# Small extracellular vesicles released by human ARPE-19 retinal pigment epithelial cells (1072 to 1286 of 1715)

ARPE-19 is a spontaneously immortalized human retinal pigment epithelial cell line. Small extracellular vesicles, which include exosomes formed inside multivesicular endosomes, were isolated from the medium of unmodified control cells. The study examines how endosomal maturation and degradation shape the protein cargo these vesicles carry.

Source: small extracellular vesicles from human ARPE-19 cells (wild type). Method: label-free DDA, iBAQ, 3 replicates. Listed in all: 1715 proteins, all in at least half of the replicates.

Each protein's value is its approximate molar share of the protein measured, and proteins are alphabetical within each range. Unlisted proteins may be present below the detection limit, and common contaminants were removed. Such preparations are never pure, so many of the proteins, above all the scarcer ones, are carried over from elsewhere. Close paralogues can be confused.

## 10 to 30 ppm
  ABCB6 ATP-binding cassette sub-family B member 6 [Q9NP58]  usual location: cell membrane and mitochondrion
  ABI1 Abl interactor 1 [Q8IZP0]  usual location: cytoplasm and nucleus
  ABR Active breakpoint cluster region-related protein [Q12979]  usual location: cell projection and dendritic spine
  ACVR1 Activin receptor type-1 [Q04771]  usual location: membrane
  ACY1 Aminoacylase-1 [Q03154]  usual location: cytoplasm
  AFDN Afadin [A8MQ02]
  AGFG1 Arf-GAP domain and FG repeat-containing protein 1 [P52594]  usual location: nucleus and cytoplasmic vesicle
  AKR1C2/AKR1C1/AKR1C3 Aldo-keto reductase family 1 member C2 [P52895]  usual location: cytoplasm and cytosol
  ALDH1L1 Cytosolic 10-formyltetrahydrofolate dehydrogenase [O75891]  usual location: cytoplasm and cytosol
  ANGPTL1 Angiopoietin-related protein 1 [O95841]  usual location: secreted
  AP1G1 AP-1 complex subunit gamma-1 [O43747]  usual location: Golgi and cytoplasmic vesicle
  APEH Acylamino-acid-releasing enzyme [P13798]  usual location: cytoplasm
  APH1B Gamma-secretase subunit APH-1B [Q8WW43]  usual location: membrane
  ARL1 ADP-ribosylation factor-like protein 1 [P40616]  usual location: Golgi and membrane
  ARL6IP1 ADP-ribosylation factor-like protein 6-interacting protein 1 [Q15041]  usual location: endomembrane system and endoplasmic reticulum
  ATL2 Atlastin-2 [Q8NHH9]  usual location: endoplasmic reticulum
  ATP1A3 Sodium/potassium-transporting ATPase subunit alpha-3 [P13637]  usual location: cell membrane
  ATP2C1 Calcium-transporting ATPase type 2C member 1 [P98194]  usual location: Golgi
  ATP5F1B ATP synthase F(1) complex subunit beta, mitochondrial [P06576]  usual location: mitochondrion
  ATP5PB ATP synthase peripheral stalk subunit b, mitochondrial [P24539]  usual location: mitochondrion
  BMPR2 Bone morphogenetic protein receptor type-2 [Q13873]  usual location: cell membrane
  BZW1 eIF5-mimic protein 2 [Q7L1Q6]
  CACYBP Calcyclin-binding protein [Q9HB71]  usual location: nucleus and cytoplasm
  CAVIN2 Caveolae-associated protein 2 [O95810]  usual location: cytoplasm and cytosol
  CCNY Cyclin-Y [Q8ND76]  usual location: cell membrane and nucleus
  CCZ1/CCZ1B Vacuolar fusion protein CCZ1 homolog [P86791]  usual location: lysosome
  CDC37 Hsp90 co-chaperone Cdc37 [Q16543]  usual location: cytoplasm
  CDC42BPA Serine/threonine-protein kinase MRCK alpha [Q5VT25]  usual location: cytoplasm and cell projection
  CISD2 CDGSH iron-sulfur domain-containing protein 2 [Q8N5K1]  usual location: endoplasmic reticulum and mitochondrion
  CKB Creatine kinase B-type [P12277]  usual location: cytoplasm and cytosol
  CLMP CXADR-like membrane protein [Q9H6B4]  usual location: cell junction and tight junction
  COL11A1 Collagen alpha-1(XI) chain [P12107]  usual location: secreted and extracellular space
  CPVL Probable serine carboxypeptidase CPVL [Q9H3G5]
  CS Citrate synthase, mitochondrial [O75390]  usual location: mitochondrion
  CSK Tyrosine-protein kinase CSK [P41240]  usual location: cytoplasm and cell membrane
  CSNK2A3/CSNK2A1 Casein kinase II subunit alpha 3 [Q8NEV1]
  CTNND2 Catenin delta-2 [Q9UQB3]  usual location: nucleus and cell junction
  CTSB Cathepsin B [P07858]  usual location: lysosome and melanosome
  CTSL Procathepsin L [P07711]  usual location: lysosome and apical cell membrane
  CYFIP1 Cytoplasmic FMR1-interacting protein 1 [Q7L576]  usual location: cytoplasm and perinuclear region
  CYP51A1 Lanosterol 14-alpha demethylase [Q16850]  usual location: endoplasmic reticulum and microsome membrane
  CYRIB CYFIP-related Rac1 interactor B [Q9NUQ9]  usual location: membrane and mitochondrion
  CYSRT1 Cysteine-rich tail protein 1 [A8MQ03]  usual location: cornified envelope
  DBN1 Drebrin [Q16643]  usual location: cytoplasm and cell projection
  DHX9 ATP-dependent RNA helicase A [Q08211]  usual location: nucleus and nucleoplasm
  DIPK2A Divergent protein kinase domain 2A [Q8NDZ4]  usual location: cytoplasmic vesicle and copi-coated vesicle
  DNAJB1 DnaJ homolog subfamily B member 1 [P25685]  usual location: cytoplasm and nucleus
  DNASE1L1 Deoxyribonuclease-1-like 1 [P49184]  usual location: endoplasmic reticulum
  DNM2 Dynamin-2 [P50570]  usual location: cytoplasm and cytoskeleton
  DPP3 Dipeptidyl peptidase 3 [Q9NY33]  usual location: cytoplasm and cytosol
  DPP7 Dipeptidyl peptidase 2 [Q9UHL4]  usual location: lysosome and cytoplasmic vesicle
  DUSP23 Dual specificity protein phosphatase 23 [Q9BVJ7]  usual location: cytoplasm and cytosol
  DYNC1I2 Cytoplasmic dynein 1 intermediate chain 2 [Q13409]  usual location: cytoplasm and cytoskeleton
  EEF1E1 Eukaryotic translation elongation factor 1 epsilon-1 [O43324]  usual location: cytoplasm and cytosol
  EFNB1 Ephrin-B1 [P98172]  usual location: cell membrane and membrane raft
  EHD4 EH domain-containing protein 4 [Q9H223]  usual location: early endosome membrane and recycling endosome membrane
  EIF2S1 Eukaryotic translation initiation factor 2 subunit 1 [P05198]  usual location: cytoplasm and stress granule
  EIF2S3/EIF2S3B Eukaryotic translation initiation factor 2 subunit 3 [P41091]  usual location: cytoplasm and cytosol
  EIF3L Eukaryotic translation initiation factor 3 subunit L [Q9Y262]  usual location: cytoplasm
  EPB41 Protein 4.1 [P11171]  usual location: cytoplasm and cytoskeleton
  EPHB4 Ephrin type-B receptor 4 [P54760]  usual location: cell membrane
  EXOC5 Exocyst complex component 5 [O00471]  usual location: cytoplasm and midbody
  EXOC7 Exocyst complex component 7 [Q9UPT5]  usual location: cytoplasm and cytosol
  EXT2 Exostosin-2 [Q93063]  usual location: Golgi and endoplasmic reticulum
  FAF2 FAS-associated factor 2 [Q96CS3]  usual location: cytoplasm and lipid droplet
  FAH Fumarylacetoacetase [P16930]
  FAM20B Glycosaminoglycan xylosylkinase [O75063]  usual location: Golgi
  FAT1 Protocadherin Fat 1 [Q14517]  usual location: cell membrane and nucleus
  FDFT1 Squalene synthase [P37268]  usual location: endoplasmic reticulum
  FHL1 Four and a half LIM domains protein 1 [Q13642]  usual location: cytoplasm and nucleus
  FJX1 Four-jointed box protein 1 [Q86VR8]  usual location: secreted
  FMNL2 Formin-like protein 2 [Q96PY5]  usual location: cytoplasm
  GALE UDP-glucose 4-epimerase [Q14376]
  GALNT12 Polypeptide N-acetylgalactosaminyltransferase 12 [Q8IXK2]  usual location: Golgi
  GALNT7 N-acetylgalactosaminyltransferase 7 [Q86SF2]  usual location: Golgi
  GBE1 1,4-alpha-glucan-branching enzyme [Q04446]
  GDI1 Rab GDP dissociation inhibitor alpha [P31150]  usual location: cytoplasm and Golgi
  GFRA1 GDNF family receptor alpha-1 [P56159]  usual location: cell membrane and Golgi
  GLOD4 Glyoxalase domain-containing protein 4 [Q9HC38]  usual location: mitochondrion
  GLT8D1 Glycosyltransferase 8 domain-containing protein 1 [Q68CQ7]  usual location: membrane
  GPC6 Glypican-6 [Q9Y625]  usual location: cell membrane and secreted
  GSK3B Glycogen synthase kinase-3 beta [P49841]  usual location: cytoplasm and nucleus
  GSS Glutathione synthetase [P48637]
  GULP1 PTB domain-containing engulfment adapter protein 1 [Q9UBP9]  usual location: cytoplasm
  HPD 4-hydroxyphenylpyruvate dioxygenase [P32754]  usual location: cytoplasm and endoplasmic reticulum
  HS2ST1 Heparan sulfate 2-O-sulfotransferase 1 [Q7LGA3]  usual location: Golgi
  HSPA2 Heat shock-related 70 kDa protein 2 [P54652]  usual location: cytoplasm and cytoskeleton
  HSPA9 Stress-70 protein, mitochondrial [P38646]  usual location: mitochondrion and nucleus
  HYOU1 Hypoxia up-regulated protein 1 [Q9Y4L1]  usual location: endoplasmic reticulum
  ICOSLG ICOS ligand [O75144]  usual location: cell membrane
  IFT70B Intraflagellar transport protein 70B [Q8N4P2]  usual location: cell projection and cilium
  ITFG1 T-cell immunomodulatory protein [Q8TB96]  usual location: secreted and membrane
  ITGB1BP1 Integrin beta-1-binding protein 1 [O14713]  usual location: nucleus and cytoplasm
  ITGB4 Integrin beta-4 [P16144]  usual location: cell membrane and cell junction
  ITGB8 Integrin beta-8 [P26012]  usual location: cell membrane
  JPH2 Junctophilin-2 [Q9BR39]  usual location: cell membrane and sarcoplasmic reticulum membrane
  JUP Junction plakoglobin [P14923]  usual location: cell junction and adherens junction
  KBTBD11 Kelch repeat and BTB domain-containing protein 11 [O94819]
  KCTD10 Potassium channel tetramerization domain containing 10 [F5GWA4]
  KIF16B Kinesin-like protein KIF16B [Q96L93]  usual location: cytoplasm and cytoskeleton
  KMT2C Histone-lysine N-methyltransferase 2C [Q8NEZ4]  usual location: nucleus
  LASP1 LIM and SH3 domain protein 1 [Q14847]  usual location: cytoplasm and cell cortex
  LRP10 Low-density lipoprotein receptor-related protein 10 [Q7Z4F1]  usual location: membrane and coated pit
  LRRC1 Leucine-rich repeat-containing protein 1 [Q9BTT6]  usual location: cytoplasm and membrane
  LRRC57 Leucine-rich repeat-containing protein 57 [Q8N9N7]  usual location: membrane
  LRRC59 Leucine-rich repeat-containing protein 59 [Q96AG4]  usual location: microsome membrane and endoplasmic reticulum
  LRRC8D Volume-regulated anion channel subunit LRRC8D [Q7L1W4]  usual location: cell membrane and endoplasmic reticulum
  LTA4H Leukotriene A-4 hydrolase [P09960]  usual location: cytoplasm
  LYPLAL1 Lysophospholipase-like protein 1 [Q5VWZ2]  usual location: cytoplasm and cytosol
  MAN2A1 Alpha-mannosidase 2 [Q16706]  usual location: Golgi
  MAPK3 Mitogen-activated protein kinase 3 [P27361]  usual location: cytoplasm and nucleus
  MAT2A S-adenosylmethionine synthase isoform type-2 [P31153]
  MESD LRP chaperone MESD [Q14696]  usual location: endoplasmic reticulum
  METRNL Meteorin-like protein [Q641Q3]  usual location: secreted
  MGAT1 Alpha-1,3-mannosyl-glycoprotein 2-beta-N-acetylglucosaminyltransferase [P26572]  usual location: Golgi and cytoplasm
  MRC2 C-type mannose receptor 2 [Q9UBG0]  usual location: membrane
  MYO1B Unconventional myosin-Ib [O43795]
  NAMPT Nicotinamide phosphoribosyltransferase [P43490]  usual location: nucleus and cytoplasm
  NCL Nucleolin [P19338]  usual location: nucleus and nucleolus
  NECTIN3 Nectin-3 [Q9NQS3]  usual location: cell membrane and postsynaptic cell membrane
  NF2 Merlin [P35240]  usual location: cell projection and filopodium membrane
  NNMT Nicotinamide N-methyltransferase [P40261]  usual location: cytoplasm
  NRP1 Neuropilin-1 [O14786]  usual location: secreted and mitochondrion
  OTUB1 Ubiquitin thioesterase OTUB1 [Q96FW1]  usual location: cytoplasm
  PAFAH1B3 Platelet-activating factor acetylhydrolase IB subunit alpha1 [Q15102]  usual location: cytoplasm
  PAM Peptidyl-glycine alpha-amidating monooxygenase [P19021]  usual location: cytoplasmic vesicle and secretory vesicle membrane
  PARP4 Protein mono-ADP-ribosyltransferase PARP4 [Q9UKK3]  usual location: cytoplasm and nucleus
  PCDH7 Protocadherin-7 [O60245]  usual location: cell membrane
  PFKFB2 6-phosphofructo-2-kinase/fructose-2,6-bisphosphatase 2 [O60825]
  PFKM ATP-dependent 6-phosphofructokinase, muscle type [P08237]  usual location: cytoplasm
  PHYH Phytanoyl-CoA dioxygenase, peroxisomal [O14832]  usual location: peroxisome
  PIP4K2C Phosphatidylinositol 5-phosphate 4-kinase type-2 gamma [Q8TBX8]  usual location: endoplasmic reticulum and cytoplasm
  PKP2 Plakophilin-2 [Q99959]  usual location: nucleus and cell junction
  PLCD3 1-phosphatidylinositol 4,5-bisphosphate phosphodiesterase delta-3 [Q8N3E9]  usual location: membrane and cytoplasm
  PLD1 Phospholipase D1 [Q13393]  usual location: cytoplasm and perinuclear region
  PNP Purine nucleoside phosphorylase [P00491]  usual location: cytoplasm
  POGLUT1 Protein O-glucosyltransferase 1 [Q8NBL1]  usual location: endoplasmic reticulum
  PPA1 Inorganic pyrophosphatase [Q15181]  usual location: cytoplasm
  PPP3CA/PPP3CB Protein phosphatase 3 catalytic subunit alpha [Q08209]  usual location: cytoplasm and cell membrane
  PRAF2 PRA1 family protein 2 [O60831]  usual location: endosome membrane
  PRKAR2A cAMP-dependent protein kinase type II-alpha regulatory subunit [P13861]  usual location: cytoplasm and cell membrane
  PROS1 Vitamin K-dependent protein S [P07225]  usual location: secreted
  PSAT1 Phosphoserine aminotransferase [Q9Y617]
  PSEN2 Presenilin-2 [P49810]  usual location: endoplasmic reticulum and Golgi
  PSMC3 26S proteasome regulatory subunit 6A [P17980]  usual location: cytoplasm and nucleus
  PSMD14 26S proteasome non-ATPase regulatory subunit 14 [O00487]
  QSOX1 Sulfhydryl oxidase 1 [O00391]  usual location: Golgi and secreted
  RAB27A Ras-related protein Rab-27A [P51159]  usual location: membrane and melanosome
  RAB2B Ras-related protein Rab-2B [Q8WUD1]  usual location: cell membrane and endoplasmic reticulum
  RAB4A Ras-related protein Rab-4A [P20338]  usual location: membrane and cytoplasm
  RAP2A Ras-related protein Rap-2a [P10114]  usual location: midbody and cell projection
  RECK Reversion-inducing cysteine-rich protein with Kazal motifs [O95980]  usual location: cell membrane
  RETSAT All-trans-retinol 13,14-reductase [Q6NUM9]  usual location: endoplasmic reticulum
  ROCK2 Rho-associated protein kinase 2 [O75116]  usual location: cytoplasm and cell membrane
  RPS25 Small ribosomal subunit protein eS25 [P62851]  usual location: cytoplasm
  RUVBL1 RuvB-like 1 [Q9Y265]  usual location: nucleus and nucleoplasm
  SARS1 Serine--tRNA ligase, cytoplasmic [P49591]  usual location: cytoplasm and nucleus
  SBDS Ribosome maturation protein SBDS [Q9Y3A5]  usual location: cytoplasm and nucleus
  SCYL1 N-terminal kinase-like protein [Q96KG9]  usual location: cytoplasm and cytoskeleton
  SEC23B Protein transport protein Sec23B [Q15437]  usual location: cytoplasmic vesicle and copii-coated vesicle membrane
  SEPTIN8 Septin-8 [Q92599]  usual location: cytoplasm and cytoskeleton
  SERPINB6 Serpin B6 [P35237]  usual location: cytoplasm
  SERPINE1 Plasminogen activator inhibitor 1 [P05121]  usual location: secreted
  SLC11A2 Natural resistance-associated macrophage protein 2 [P49281]  usual location: early endosome membrane and apical cell membrane
  SLC15A4 Solute carrier family 15 member 4 [Q8N697]  usual location: lysosome and endosome membrane
  SLC16A4 Monocarboxylate transporter 5 [O15374]  usual location: cell membrane
  SLC1A5 Neutral amino acid transporter B(0) [Q15758]  usual location: cell membrane and melanosome
  SLC4A1 Band 3 anion transport protein [P02730]  usual location: cell membrane and basolateral cell membrane
  SLC4A7 Anion exchange protein [E9PFN4]
  SLC6A15 Sodium-dependent neutral amino acid transporter B(0)AT2 [Q9H2J7]  usual location: membrane
  SLC6A6 Sodium- and chloride-dependent taurine transporter [P31641]  usual location: cell membrane
  SLC7A11 Cystine/glutamate transporter [Q9UPY5]  usual location: cell membrane and cell projection
  SMS Spermine synthase [P52788]
  SND1 Staphylococcal nuclease domain-containing protein 1 [Q7KZF4]  usual location: cytoplasm and nucleus
  SNX12 Sorting nexin-12 [Q9UMY4]  usual location: membrane
  ST3GAL4 CMP-N-acetylneuraminate-beta-galactosamide-alpha-2,3-sialyltransferase 4 [Q11206]  usual location: Golgi and secreted
  STK26 Serine/threonine-protein kinase 26 [Q9P289]  usual location: cytoplasm and Golgi
  STRADB STE20-related kinase adapter protein beta [Q9C0K7]  usual location: nucleus and cytoplasm
  STT3A Dolichyl-diphosphooligosaccharide--protein glycosyltransferase subunit STT3A [P46977]  usual location: endoplasmic reticulum
  STXBP6 Syntaxin-binding protein 6 [Q8NFX7]  usual location: cytoplasm and membrane
  SULT1C2 Sulfotransferase 1C2 [O00338]  usual location: cytoplasm and lysosome
  SUSD5 Sushi domain-containing protein 5 [O60279]  usual location: membrane
  SYT11 Synaptotagmin-11 [Q9BT88]  usual location: cytoplasmic vesicle membrane and perikaryon
  SYTL4 Synaptotagmin-like protein 4 [Q96C24]  usual location: membrane and cell membrane
  TACC1 Transforming acidic coiled-coil-containing protein 1 [O75410]  usual location: cytoplasm and nucleus
  TARS1 Threonine--tRNA ligase 1, cytoplasmic [P26639]  usual location: cytoplasm
  TBC1D10A TBC1 domain family member 10A [Q9BXI6]  usual location: cell projection and microvillus
  TCIRG1 V-type proton ATPase 116 kDa subunit a 3 [Q13488]  usual location: membrane
  TJP1 Tight junction protein 1 [Q07157]  usual location: cell membrane and cell junction
  TLN2 Talin-2 [Q9Y4G6]  usual location: cytoplasm and cell junction
  TMEM165 Putative divalent cation/proton antiporter TMEM165 [Q9HC07]  usual location: Golgi
  TMEM179B Transmembrane protein 179B [Q7Z7N9]  usual location: membrane
  TMEM230 Transmembrane protein 230 [Q96A57]  usual location: membrane and Golgi
  TMEM63A Mechanosensitive cation channel TMEM63A [O94886]  usual location: lysosome and early endosome membrane
  TNS3 Tensin-3 [Q68CZ2]  usual location: cell junction and focal adhesion
  TPBG Trophoblast glycoprotein [Q13641]  usual location: cell membrane
  TPM2 Tropomyosin beta chain [P07951]  usual location: cytoplasm and cytoskeleton
  TPP2 Tripeptidyl-peptidase 2 [P29144]  usual location: cytoplasm and nucleus
  TRAPPC3 Trafficking protein particle complex subunit 3 [O43617]  usual location: Golgi and endoplasmic reticulum
  TRIM23 E3 ubiquitin-protein ligase TRIM23 [P36406]  usual location: cytoplasm and endomembrane system
  TRIM47 E3 ubiquitin-protein ligase TRIM47 [Q96LD4]  usual location: cytoplasm and nucleus
  TSKU Tsukushi [Q8WUA8]  usual location: secreted
  TWF1 Twinfilin-1 [Q12792]  usual location: cytoplasm and cytoskeleton
  UBL3 Ubiquitin-like protein 3 [O95164]  usual location: cell membrane
  UFL1 E3 UFM1-protein ligase 1 [O94874]  usual location: endoplasmic reticulum and cytoplasm
  UGDH UDP-glucose 6-dehydrogenase [O60701]
  UROD Uroporphyrinogen decarboxylase [P06132]  usual location: cytoplasm and cytosol
  VAMP7 Vesicle-associated membrane protein 7 [P51809]  usual location: cytoplasmic vesicle and secretory vesicle membrane
  VPS26A Vacuolar protein sorting-associated protein 26A [O75436]  usual location: cytoplasm and endosome membrane
  VSIR V-type immunoglobulin domain-containing suppressor of T-cell activation [Q9H7M9]  usual location: cell membrane
  VTI1B Vesicle transport through interaction with t-SNAREs homolog 1B [Q9UEU0]  usual location: early endosome membrane and late endosome membrane
  WARS1 Tryptophan--tRNA ligase, cytoplasmic [P23381]  usual location: cytoplasm
  WASF2 Actin-binding protein WASF2 [Q9Y6W5]  usual location: cytoplasm and cytoskeleton
  WDR11 WD repeat-containing protein 11 [Q9BZH6]  usual location: cytoplasm and cytoskeleton
  ZDHHC13 Palmitoyltransferase ZDHHC13 [Q8IUH4]  usual location: Golgi and cytoplasmic vesicle membrane